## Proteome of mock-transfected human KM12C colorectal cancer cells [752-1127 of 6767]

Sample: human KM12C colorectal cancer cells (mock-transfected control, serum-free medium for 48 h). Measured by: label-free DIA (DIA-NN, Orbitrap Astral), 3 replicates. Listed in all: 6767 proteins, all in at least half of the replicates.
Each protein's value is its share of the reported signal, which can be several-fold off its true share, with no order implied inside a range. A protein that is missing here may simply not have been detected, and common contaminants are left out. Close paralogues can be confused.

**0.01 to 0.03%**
Alpha-2-macroglobulin-like protein 1 (A2ML1); ATP-binding cassette sub-family E member 1 (ABCE1); Palmitoyl-protein thioesterase ABHD10, mitochondrial (ABHD10); 3-ketoacyl-CoA thiolase, peroxisomal (ACAA1); Cytoplasmic aconitate hydratase (ACO1); Acyl-coenzyme A thioesterase 1 (ACOT1); Acyl-coenzyme A thioesterase 9, mitochondrial (ACOT9); Low molecular weight phosphotyrosine protein phosphatase (ACP1); Long-chain-fatty-acid--CoA ligase 1 (ACSL1); Long-chain-fatty-acid--CoA ligase 4 (ACSL4); Alpha-centractin (ACTR1A); Adenylosuccinate synthetase isozyme 2 (ADSS2).
Aminoacyl tRNA synthase complex-interacting multifunctional protein 2 (AIMP2); Adenylate kinase 4, mitochondrial (AK4); Aflatoxin B1 aldehyde reductase member 2 (AKR7A2); Aldehyde dehydrogenase, dimeric NADP-preferring (ALDH3A1); Methylmalonate-semialdehyde/malonate-semialdehyde dehydrogenase [acylating], mitochondrial (ALDH6A1); AP-1 complex subunit mu-2 (AP1M2); AP-2 complex subunit beta (AP2B1); AP-2 complex subunit sigma (AP2S1); Apoptosis inhibitor 5 (API5); Arginine and glutamate-rich protein 1 (ARGLU1); ADP-ribosylation factor-like protein 3 (ARL3); PRA1 family protein 3 (ARL6IP5).
Actin-related protein 2/3 complex subunit 1B (ARPC1B); Plasma membrane calcium-transporting ATPase 1 (ATP2B1); ATP synthase F(0) complex subunit j, mitochondrial (ATP5MJ); V-type proton ATPase subunit d 1 (ATP6V0D1); V-type proton ATPase catalytic subunit A (ATP6V1A); V-type proton ATPase subunit E 1 (ATP6V1E1); Branched-chain-amino-acid aminotransferase, mitochondrial (BCAT2); 2-oxoisovalerate dehydrogenase subunit alpha, mitochondrial (BCKDHA); Bystin (BYSL); Calcium/calmodulin-dependent protein kinase type II subunit delta (CAMK2D); Macrophage-capping protein (CAPG); F-actin-uncapping protein LRRC16A (CARMIL1).
Catalase (CAT); Coiled-coil domain-containing protein 124 (CCDC124); PAT complex subunit CCDC47 (CCDC47); Complement decay-accelerating factor (CD55); Cadherin-1 (CDH1); Charged multivesicular body protein 1a (CHMP1A); Charged multivesicular body protein 2a (CHMP2A); Cold-inducible RNA-binding protein (CIRBP); CDGSH iron-sulfur domain-containing protein 2 (CISD2); Clathrin interactor 1 (CLINT1); Procollagen galactosyltransferase 1 (COLGALT1); Coatomer subunit beta' (COPB2).
COP9 signalosome complex subunit 2 (COPS2); COP9 signalosome complex subunit 3 (COPS3); Coronin-1B (CORO1B); Copine-3 (CPNE3); Oxygen-dependent coproporphyrinogen-III oxidase, mitochondrial (CPOX); Cleavage and polyadenylation specificity factor subunit 6 (CPSF6); Cleavage and polyadenylation specificity factor subunit 7 (CPSF7); Carnitine O-palmitoyltransferase 1, liver isoform (CPT1A); Carnitine O-palmitoyltransferase 2, mitochondrial (CPT2); Casein kinase II subunit alpha (CSNK2A1); Casein kinase II subunit beta (CSNK2B); C-terminal-binding protein 1 (CTBP1).
Catenin beta-1 (CTNNB1); Catenin delta-1 (CTNND1); Dipeptidyl peptidase 1 (CTSC); Cytochrome b-245 light chain (CYBA); CYFIP-related Rac1 interactor B (CYRIB); Dolichyl-diphosphooligosaccharide--protein glycosyltransferase subunit DAD1 (DAD1); Small ribosomal subunit protein mS29 (DAP3); L-xylulose reductase (DCXR); DNA damage-binding protein 1 (DDB1); DNA damage-binding protein 2 (DDB2); ATP-dependent RNA helicase DDX19A (DDX19A); Probable ATP-dependent RNA helicase DDX46 (DDX46).
Probable ATP-dependent RNA helicase DDX6 (DDX6); Protein DEK (DEK); Density-regulated protein (DENR); Dehydrogenase/reductase SDR family member 7 (DHRS7); Protein diaphanous homolog 3 (DIAPH3); Exosome complex exonuclease RRP44 (DIS3); Dynein axonemal heavy chain 8 (DNAH8); DnaJ homolog subfamily A member 3, mitochondrial (DNAJA3); DnaJ homolog subfamily B member 1 (DNAJB1); DnaJ homolog subfamily B member 11 (DNAJB11); DnaJ homolog subfamily C member 7 (DNAJC7); Dynamin-1-like protein (DNM1L).
Dynamin-3 (DNM3); Dolichol-phosphate mannosyltransferase subunit 1 (DPM1); Developmentally-regulated GTP-binding protein 1 (DRG1); Cytoplasmic dynein 1 intermediate chain 2 (DYNC1I2); EF-hand domain-containing protein D2 (EFHD2); 116 kDa U5 small nuclear ribonucleoprotein component (EFTUD2); Eukaryotic translation initiation factor 3 subunit F (EIF3F); Eukaryotic translation initiation factor 3 subunit M (EIF3M); Eukaryotic translation initiation factor 4H (EIF4H); Echinoderm microtubule-associated protein-like 2 (EML2); Echinoderm microtubule-associated protein-like 4 (EML4); Gamma-enolase (ENO2).
Alpha-endosulfine (ENSA); Band 4.1-like protein 1 (EPB41L1); Epoxide hydrolase 1 (EPHX1); Endoplasmic reticulum-Golgi intermediate compartment protein 1 (ERGIC1); Exosome complex component 10 (EXOSC10); Protein FAM3C (FAM3C); Protein FAM50A (FAM50A); Protein FAM98B (FAM98B); Farnesyl pyrophosphate synthase (FDPS); NADPH:adrenodoxin oxidoreductase, mitochondrial (FDXR); Flap endonuclease 1 (FEN1); Peptidyl-prolyl cis-trans isomerase FKBP5 (FKBP5).
Peptidyl-prolyl cis-trans isomerase FKBP9 (FKBP9); FK506-binding protein-like (FKBPL); Protein furry homolog-like (FRYL); RNA-binding protein FXR2 (FXR2); Glucose-6-phosphate 1-dehydrogenase (G6PD); Cyclin-G-associated kinase (GAK); GRIP and coiled-coil domain-containing protein 1 (GCC1); Glutamate--cysteine ligase catalytic subunit (GCLC); Elongation factor G, mitochondrial (GFM1); GDP-L-fucose synthase (GFUS); Growth hormone-inducible transmembrane protein (GHITM); Beta-galactosidase (GLB1).
Glutaminase kidney isoform, mitochondrial (GLS); GDP-mannose 4,6 dehydratase (GMDS); Mannose-1-phosphate guanylyltransferase catalytic subunit beta (GMPPB); Guanine nucleotide-binding protein G(I)/G(S)/G(T) subunit beta-1 (GNB1); Guanine nucleotide-binding protein-like 3 (GNL3); Golgi reassembly-stacking protein 2 (GORASP2); Gelsolin (GSN); General transcription factor II-I (GTF2I); Histone H1.10 (H1-10); Very-long-chain (3R)-3-hydroxyacyl-CoA dehydratase 3 (HACD3); Host cell factor 1 (HCFC1); Haloacid dehalogenase-like hydrolase domain-containing 5 (HDHD5).
Beta-hexosaminidase subunit alpha (HEXA); Beta-hexosaminidase subunit beta (HEXB); 3-hydroxyisobutyryl-CoA hydrolase, mitochondrial (HIBCH); Huntingtin-interacting protein 1-related protein (HIP1R); Hexokinase-2 (HK2); Hydroxymethylglutaryl-CoA synthase, cytoplasmic (HMGCS1); Heterogeneous nuclear ribonucleoprotein D-like (HNRNPDL); Heterogeneous nuclear ribonucleoprotein U-like protein 1 (HNRNPUL1); Hydroxysteroid dehydrogenase-like protein 2 (HSDL2); Isocitrate dehydrogenase [NAD] subunit beta, mitochondrial (IDH3B); Insulin-like growth factor 2 mRNA-binding protein 2 (IGF2BP2); Interleukin-18 (IL18).
Importin-4 (IPO4); Ubiquitin-like protein ISG15 (ISG15); IST1 homolog (IST1); Integrin beta-1 (ITGB1); Integrin beta-4 (ITGB4); Isovaleryl-CoA dehydrogenase, mitochondrial (IVD); Sickle tail protein homolog (KIAA1217); KRR1 small subunit processome component homolog (KRR1); Kinectin (KTN1); Ladinin-1 (LAD1); Glutathione S-transferase LANCL1 (LANCL1); La-related protein 1 (LARP1).
Delta(14)-sterol reductase LBR (LBR); Galectin-4 (LGALS4); Protein ERGIC-53 (LMAN1); Leucine-rich repeat serine/threonine-protein kinase 1 (LRRK1); U6 snRNA-associated Sm-like protein LSm4 (LSM4); Lysozyme C (LYZ); Dolichyl-diphosphooligosaccharide--protein glycosyltransferase subunit MAGT1 (MAGT1); Dual specificity mitogen-activated protein kinase kinase 2 (MAP2K2); Dual specificity mitogen-activated protein kinase kinase 3 (MAP2K3); Ensconsin (MAP7); Mitogen-activated protein kinase 1 (MAPK1); Methionine adenosyltransferase 2 subunit beta (MAT2B).
DNA replication licensing factor MCM3 (MCM3); DNA replication licensing factor MCM4 (MCM4); DNA replication licensing factor MCM5 (MCM5); DNA replication licensing factor MCM6 (MCM6); DNA replication licensing factor MCM7 (MCM7); Malignant T-cell-amplified sequence 1 (MCTS1); Methionine aminopeptidase 2 (METAP2); Mannosyl-oligosaccharide glucosidase (MOGS); Large ribosomal subunit protein mL37 (MRPL37); Large ribosomal subunit protein mL45 (MRPL45); Small ribosomal subunit protein uS10m (MRPS10); Small ribosomal subunit protein mS22 (MRPS22).
Small ribosomal subunit protein uS5m (MRPS5); mRNA turnover protein 4 homolog (MRTO4); S-methyl-5'-thioadenosine phosphorylase (MTAP); Mitochondrial carrier homolog 2 (MTCH2); Bifunctional methylenetetrahydrofolate dehydrogenase/cyclohydrolase, mitochondrial (MTHFD2); Major vault protein (MVP); Myb-binding protein 1A (MYBBP1A); Myosin regulatory light chain 12B (MYL12B/MYL12A); Myosin regulatory light polypeptide 9 (MYL9); N-alpha-acetyltransferase 50 (NAA50); Nucleosome assembly protein 1-like 4 (NAP1L4); Alpha-soluble NSF attachment protein (NAPA).
Nck-associated protein 1 (NCKAP1); Protein NDRG3 (NDRG3); NADH dehydrogenase [ubiquinone] 1 alpha subcomplex subunit 10, mitochondrial (NDUFA10); NADH dehydrogenase [ubiquinone] 1 alpha subcomplex subunit 13 (NDUFA13); Cytochrome c oxidase subunit NDUFA4 (NDUFA4); NADH dehydrogenase [ubiquinone] 1 alpha subcomplex subunit 8 (NDUFA8); NADH dehydrogenase [ubiquinone] 1 alpha subcomplex assembly factor 2 (NDUFAF2); NADH dehydrogenase [ubiquinone] 1 beta subcomplex subunit 10 (NDUFB10); NADH dehydrogenase [ubiquinone] 1 beta subcomplex subunit 3 (NDUFB3); NADH dehydrogenase [ubiquinone] 1 beta subcomplex subunit 5, mitochondrial (NDUFB5); NADH dehydrogenase [ubiquinone] iron-sulfur protein 2, mitochondrial (NDUFS2); NADH dehydrogenase [ubiquinone] iron-sulfur protein 3, mitochondrial (NDUFS3).
NADH dehydrogenase [ubiquinone] iron-sulfur protein 7, mitochondrial (NDUFS7); Ubiquitin-like protein NEDD8 (NEDD8); Protein Niban 2 (NIBAN2); Nucleolar complex protein 3 homolog (NOC3L); H/ACA ribonucleoprotein complex subunit 3 (NOP10); 28S rRNA (cytosine(4447)-C(5))-methyltransferase (NOP2); Puromycin-sensitive aminopeptidase (NPEPPS); Neuroplastin (NPTN); Vesicle-fusing ATPase (NSF); RNA cytosine C(5)-methyltransferase NSUN2 (NSUN2); Nucleobindin-1 (NUCB1); Cleavage and polyadenylation specificity factor subunit 5 (NUDT21).
Nuclear pore complex protein Nup155 (NUP155); Nuclear pore complex protein Nup93 (NUP93); Ornithine aminotransferase, mitochondrial (OAT); OCIA domain-containing protein 1 (OCIAD1); OCIA domain-containing protein 2 (OCIAD2); Ubiquitin thioesterase OTUB1 (OTUB1); Polyadenylate-binding protein 2 (PABPN1); Protein kinase C and casein kinase substrate in neurons protein 2 (PACSIN2); Platelet-activating factor acetylhydrolase IB subunit beta (PAFAH1B1); Platelet-activating factor acetylhydrolase IB subunit alpha1 (PAFAH1B3); Serine/threonine-protein kinase PAK 2 (PAK2); Bifunctional 3'-phosphoadenosine 5'-phosphosulfate synthase 1 (PAPSS1).
Bifunctional 3'-phosphoadenosine 5'-phosphosulfate synthase 2 (PAPSS2); Pterin-4-alpha-carbinolamine dehydratase (PCBD1); Phosphoenolpyruvate carboxykinase [GTP], mitochondrial (PCK2); Prenylcysteine oxidase 1 (PCYOX1); Programmed cell death protein 10 (PDCD10); Pyridoxal kinase (PDXK); 6-phosphofructo-2-kinase/fructose-2,6-bisphosphatase 2 (PFKFB2); Phosphopentomutase (PGM2); PHD finger-like domain-containing protein 5A (PHF5A); Phosphatidylinositol transfer protein alpha isoform (PITPNA); Phosphatidylinositol transfer protein beta isoform (PITPNB); Plakophilin-3 (PKP3).
Pyridoxal phosphate homeostasis protein (PLPBP); Phosphomannomutase 2 (PMM2); GDP-fucose protein O-fucosyltransferase 1 (POFUT1); DNA-directed RNA polymerases I and III subunit RPAC1 (POLR1C); NADPH--cytochrome P450 reductase (POR); Serine/threonine-protein phosphatase PP1-beta catalytic subunit (PPP1CB); Serine/threonine-protein phosphatase PP1-gamma catalytic subunit (PPP1CC); Protein phosphatase 1 regulatory subunit 7 (PPP1R7); Serine/threonine-protein phosphatase 2A 56 kDa regulatory subunit delta isoform (PPP2R5D); Palmitoyl-protein thioesterase 1 (PPT1); Guanine nucleotide-exchange factor SEC12 (PREB); Protein arginine N-methyltransferase 5 (PRMT5).
U4/U6 small nuclear ribonucleoprotein Prp31 (PRPF31); Pre-mRNA-processing factor 40 homolog A (PRPF40A); Phosphoribosyltransferase domain-containing protein 1 (PRTFDC1); Prosaposin (PSAP); Proteasome subunit beta type-5 (PSMB5); Proteasome subunit beta type-6 (PSMB6); 26S proteasome regulatory subunit 10B (PSMC6); 26S proteasome non-ATPase regulatory subunit 12 (PSMD12); 26S proteasome non-ATPase regulatory subunit 14 (PSMD14); 26S proteasome non-ATPase regulatory subunit 4 (PSMD4); Proteasome inhibitor PI31 subunit (PSMF1); Prostaglandin reductase 1 (PTGR1).
Tyrosine-protein phosphatase non-receptor type 11 (PTPN11); Pseudouridylate synthase 1 homolog (PUS1); Pyrroline-5-carboxylate reductase 1, mitochondrial (PYCR1); Pyrroline-5-carboxylate reductase 2 (PYCR2); Glycogen phosphorylase, liver form (PYGL); Ras-related protein Rab-21 (RAB21); Ras-related protein Rab-5B (RAB5B); Ras-related protein Rab-8A (RAB8A); Rab-like protein 3 (RABL3); Ras-related C3 botulinum toxin substrate 2 (RAC2); Ankycorbin (RAI14); RNA-binding protein Raly (RALY).
Ran GTPase-activating protein 1 (RANGAP1); Ras-related protein Rap-1b-like protein (RAP1BL/RAP1B); Histone-binding protein RBBP4 (RBBP4); RNA-binding protein 12 (RBM12); RNA-binding protein 14 (RBM14); RNA-binding protein 4 (RBM4); Regulator of chromosome condensation (RCC1); ATP-dependent DNA helicase Q1 (RECQL); Transcription factor p65 (RELA); Receptor-interacting serine/threonine-protein kinase 1 (RIPK1); E3 ubiquitin-protein ligase RNF123 (RNF123); Replication protein A 70 kDa DNA-binding subunit (RPA1).
Replication protein A 32 kDa subunit (RPA2); Large ribosomal subunit protein eL43 (RPL37A); Large ribosomal subunit protein P2 (RPLP2); Small ribosomal subunit protein eS21 (RPS21); Ribosomal protein S6 kinase alpha-1 (RPS6KA1); Ribonucleoside-diphosphate reductase subunit M2 (RRM2); SUMO-activating enzyme subunit 1 (SAE1); Sorting and assembly machinery component 50 homolog (SAMM50); Histone deacetylase complex subunit SAP18 (SAP18); Spliceosome associated factor 3, U4/U6 recycling protein (SART3); Protein scribble homolog (SCRIB); Syntenin-1 (SDCBP).
Signal peptidase complex catalytic subunit SEC11A (SEC11A); Protein transport protein Sec23B (SEC23B); Protein transport protein Sec24C (SEC24C); Protein transport protein Sec31A (SEC31A); Protein transport protein Sec61 subunit alpha isoform 1 (SEC61A1); Septin-11 (SEPTIN11); Septin-7 (SEPTIN7); Splicing factor 3A subunit 1 (SF3A1); Splicing factor 3A subunit 2 (SF3A2); Splicing factor 3B subunit 2 (SF3B2); Splicing factor 3B subunit 3 (SF3B3); Splicing factor 3B subunit 6 (SF3B6).
SH2 domain-containing protein 3A (SH2D3A); Signal-induced proliferation-associated protein 1 (SIPA1); Monocarboxylate transporter 1 (SLC16A1); Neutral amino acid transporter B(0) (SLC1A5); Mitochondrial dicarboxylate carrier (SLC25A10); Electrogenic aspartate/glutamate antiporter SLC25A13, mitochondrial (SLC25A13); Mitochondrial glutamate carrier 1 (SLC25A22); Adenosine 3'-phospho 5'-phosphosulfate transporter 1 (SLC35B2); U5 small nuclear ribonucleoprotein 200 kDa helicase (SNRNP200); Small nuclear ribonucleoprotein-associated proteins B and B' (SNRPB); U2 small nuclear ribonucleoprotein B'' (SNRPB2); U1 small nuclear ribonucleoprotein C (SNRPC).
NHP2-like protein 1 (SNU13); Sorting nexin-2 (SNX2); Sorting nexin-6 (SNX6); Sepiapterin reductase (SPR); Signal recognition particle subunit SRP68 (SRP68); Serine/arginine repetitive matrix protein 1 (SRRM1); Serine/arginine-rich splicing factor 5 (SRSF5); Serine-threonine kinase receptor-associated protein (STRAP); Spermatid perinuclear RNA-binding protein (STRBP); Dolichyl-diphosphooligosaccharide--protein glycosyltransferase subunit STT3A (STT3A); Small ubiquitin-related modifier 1 (SUMO1); Transducin beta-like protein 2 (TBL2).
FAST kinase domain-containing protein 4 (TBRG4); Testis-expressed protein 264 (TEX264); Protein TFG (TFG); THO complex subunit 5 (THOC5); Thyroid hormone receptor-associated protein 3 (THRAP3); Nucleolysin TIAR (TIAL1); TIP41-like protein (TIPRL); Triokinase/FMN cyclase (TKFC); Talin-1 (TLN1); Transmembrane 9 superfamily member 2 (TM9SF2); Transmembrane 9 superfamily member 3 (TM9SF3); Transmembrane 9 superfamily member 4 (TM9SF4).
Transmembrane emp24 domain-containing protein 2 (TMED2); Transmembrane emp24 domain-containing protein 5 (TMED5); Transmembrane emp24 domain-containing protein 7 (TMED7); Transmembrane protein 87A (TMEM87A); Transportin-1 (TNPO1); DNA topoisomerase 1 (TOP1); E3 ubiquitin/ISG15 ligase TRIM25 (TRIM25); tRNA methyltransferase 10 homolog C (TRMT10C); Elongation factor Ts, mitochondrial (TSFM); Twinfilin-2 (TWF2); Thioredoxin-like protein 1 (TXNL1); Ubiquitin-conjugating enzyme E2 variant 1 (UBE2V1).
UDP-glucose:glycoprotein glucosyltransferase 1 (UGGT1); UTP--glucose-1-phosphate uridylyltransferase (UGP2); Regulator of nonsense transcripts 1 (UPF1); Cytochrome b-c1 complex subunit 8 (UQCRQ); General vesicular transport factor p115 (USO1); Ubiquitin carboxyl-terminal hydrolase 14 (USP14); Ubiquitin carboxyl-terminal hydrolase 5 (USP5); Vesicle-associated membrane protein-associated protein A (VAPA); Prefoldin subunit 3 (VBP1); Vacuolar protein sorting-associated protein 35 (VPS35); Vacuolar protein sorting-associated protein VTA1 homolog (VTA1); Tryptophan--tRNA ligase, cytoplasmic (WARS1).
Methylosome protein WDR77 (WDR77); Exportin-1 (XPO1); YTH domain-containing family protein 3 (YTHDF3); BUB3-interacting and GLEBS motif-containing protein ZNF207 (ZNF207).